Mouse bone marrow-derived macrophages fed heat-killed E. coli (MOI 25) versus untreated controls at 18 h

Mouse bone marrow-derived macrophages were fed heat-killed E. coli at a multiplicity of infection of 25 and compared after 18 hours with macrophages left untreated. The bacteria were grown on 13C-labelled glucose so that their degradation products could be followed into host metabolism. Metabolites were measured by reversed-phase LC-MS in positive ion mode.

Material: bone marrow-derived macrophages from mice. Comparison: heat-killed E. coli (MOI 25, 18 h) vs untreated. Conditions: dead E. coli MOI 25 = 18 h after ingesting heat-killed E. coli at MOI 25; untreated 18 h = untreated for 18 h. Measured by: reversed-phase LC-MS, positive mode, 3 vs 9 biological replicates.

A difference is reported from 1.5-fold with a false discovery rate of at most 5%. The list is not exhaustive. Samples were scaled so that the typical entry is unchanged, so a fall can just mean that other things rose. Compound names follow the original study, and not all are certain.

Of 77 compounds tested, 1 was higher and none lower in “dead E. coli MOI 25” than in “untreated 18 h”.

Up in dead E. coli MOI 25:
metabolite	fold	same direction in
Cadaverine	45×	3/3

Cadaverine rises sharply. Mammalian cells make little of it, whereas E. coli produces it by decarboxylating lysine, so the increase most likely reflects bacterial material taken up by the macrophages rather than a host metabolic response.